# Decellularized stomach matrix from adult pigs versus piglets

Stomach tissue from 6-month-old adult pigs and 2-month-old piglets was decellularized and turned into extracellular matrix hydrogels for gastric organoid culture. The comparison asks how the matrix left after decellularization differs with donor age, since piglet-derived hydrogels supported organoid stemness better. Proteins were quantified by label-free mass spectrometry.

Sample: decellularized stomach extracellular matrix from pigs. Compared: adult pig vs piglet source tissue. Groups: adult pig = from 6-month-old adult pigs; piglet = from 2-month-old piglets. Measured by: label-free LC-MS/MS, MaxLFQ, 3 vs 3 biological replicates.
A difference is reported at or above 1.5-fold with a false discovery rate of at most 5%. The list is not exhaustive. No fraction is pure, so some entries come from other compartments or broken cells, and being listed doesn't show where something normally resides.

Of 194 proteins tested, 13 were higher and 13 lower in “adult pig” than in “piglet”.

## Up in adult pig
symbol,accession,name,factor,consistent_replicates
LOC110255185,I3LEF9,C-type lectin domain-containing protein,9.1x,3/3
GAPDH,P00355,Glyceraldehyde-3-phosphate dehydrogenase,8.5x,3/3
CORO1C,F1RGA9,Coronin,7.4x,3/3
OGN,A0A0H5ANC0,Osteoglycin/mimecan,4.9x,3/3
GOT2,P00506,"Aspartate aminotransferase, mitochondrial",4.3x,3/3
GSN,P20305,Gelsolin,3.3x,3/3
FLNA,A0A286ZXU2,Uncharacterized protein,3.1x,3/3
MYH9,F1SKJ1,Uncharacterized protein,3x,3/3
ALDOA,A0A286ZYX8,Fructose-bisphosphate aldolase,2.9x,3/3
CAVIN1,A0A287A2G4,Uncharacterized protein,2.2x,3/3

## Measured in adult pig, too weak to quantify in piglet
gene,accession,protein,replicates_detected
MYL1,A0A287AR47,Uncharacterized protein,3/3
VDAC2,Q9MZ15,Non-selective voltage-gated ion channel VDAC2,3/3
CAV1,Q6RVA9,Caveolin-1,3/3

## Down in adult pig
gene,accession,protein_name,factor,consistent_replicates
FBN2,F1RKK1,Uncharacterized protein,9.1x,3/3
tkt,A8U4R4,Transketolase,4.9x,2/2
LOXL1,F1SIC9,Uncharacterized protein,4x,3/3
LTBP1,A0A286ZWQ1,Uncharacterized protein,3.8x,3/3
COL3A1,A0A286ZQ85,Uncharacterized protein,3x,3/3
FBLN5,A0A287B4E8,Uncharacterized protein,2.9x,3/3
FBN1,Q9TV36,Fibrillin-1,2.8x,3/3
MFAP4,A0A287AB52,Uncharacterized protein,2.7x,3/3
EMILIN1,F1SDQ5,Uncharacterized protein,2.7x,3/3
TGFBI,O11780,Transforming growth factor-beta-induced protein ig-h3,2.6x,3/3
YWHAZ,F2Z558,Uncharacterized protein,2.5x,3/3
EFEMP1,A0A286ZJ45,Uncharacterized protein,2.4x,3/3
LTBP4,A0A287BGV1,Uncharacterized protein,2.2x,3/3

Proteins lower in adult matrix include fibrillin-2, fibrillin-1, LOXL1, fibulin-5, LTBP1, LTBP4, MFAP4, EMILIN1 and EFEMP1, a group that assembles elastic fibres and microfibrils and is laid down actively during growth. Proteins higher in adult matrix are largely residual cellular ones such as GAPDH, aldolase A, coronin, gelsolin, caveolin-1 and cavin-1, which may reflect how completely cells were removed as much as age. Each age group is a comparison between hydrogel preparations from different animals, so individual differences may contribute.